## Type-1 fimbrial protein, A chain (fimA) in Escherichia coli

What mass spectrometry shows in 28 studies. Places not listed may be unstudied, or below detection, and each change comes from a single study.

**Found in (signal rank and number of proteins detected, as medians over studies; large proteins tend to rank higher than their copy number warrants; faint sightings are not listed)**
adhered cells	#450 of 950 (1 study)
cultured cells (Escherichia coli with Escherichia phage hildybeyeler)	#930 of 2400 (1 study)
cultured cells	#1100 of 2100 (20 studies, middle half 490 to 1200)

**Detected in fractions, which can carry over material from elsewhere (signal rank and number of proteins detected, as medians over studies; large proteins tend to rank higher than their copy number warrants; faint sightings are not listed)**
cultured cells, biomineralized gold nanoparticles	#7 of 230 (1 study)
colony biofilm, outer membrane and extracellular matrix	#53 of 610 (1 study)
cultured cells, insoluble fraction	#190 of 2100 (1 study)
cultured cells, 40S particles	#220 of 1000 (1 study)
cultured cells, 50S ribosomal particles	#210 of 860 (1 study)

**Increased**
Escherichia coli K-12 cells adhered for 3 h to polydimethylsiloxane (PDMS) surfaces; PDMS 1:80 vs PDMS 1:5 surface: 15× (n=4)
Escherichia coli cells; pta mutant vs wild type: 4.9× (n=3)
Escherichia coli K-12 MG1655 cells grown in MOPS glucose minimal medium; fur deletion vs wild type, aerobic growth: 2.4× (n=3)
Escherichia coli K-12 DH5α cells grown in M9LB medium; exponential phase vs lag phase: 1.9× (n=3)
Escherichia coli ATCC 25922 cells grown in LB to early stationary phase; corramycin (0.125x MIC) vs DMSO: 1.8× (n=4)
Escherichia coli BW25113 cells grown in Mueller Hinton broth, exponential phase; tolC ybjP double deletion vs wild type, exponential phase: 95× (n=3)
Escherichia coli BW25113 cells grown in Mueller Hinton broth, stationary phase; tolC ybjP double deletion vs wild type, stationary phase: 36× (n=3)

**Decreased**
Escherichia coli BW25113 cultures; CP4-57 prophage deletion vs wild type, mid-log in LB: 1.6× (n=3)
Escherichia coli BW25113 cultures; ssrA deletion vs wild type, mid-log in LB: 1.7× (n=3)
Escherichia coli BW25113 cultures carrying the pMW118 vector; CP4-57 prophage deletion vs wild type, both with pMW118 vector: 1.9× (n=3)
Escherichia coli BW25113 cultures carrying the pMW118 vector; ssrA deletion vs wild type, both with pMW118 vector: 2.6× (n=3); this study has 2 more such comparisons
Escherichia coli K-12 MG1655 cells grown in Gutnick minimal medium and nitrogen-starved for 24 h; hfq deletion vs wild type: 1.4× (n=3)
Escherichia coli K-12 MG1655 cells in late stationary phase LB culture; tsp deletion vs wild type: 3.1× (n=3)